Title: XP_003128033.2 (UPF0587 protein C1orf123 homolog), Sus scrofa

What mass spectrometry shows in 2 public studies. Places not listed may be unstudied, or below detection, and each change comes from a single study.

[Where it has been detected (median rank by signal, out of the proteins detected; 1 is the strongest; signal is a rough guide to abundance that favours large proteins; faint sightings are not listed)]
• skeletal muscle — rank 940 of 2100 (1 study)
• muscle satellite cells — rank 1400 of 2700 (1 study)
• skeletal muscle (upper arm) — rank 1100 of 1600 (1 study)
• skeletal muscle (thigh) — rank 1200 of 1700 (1 study)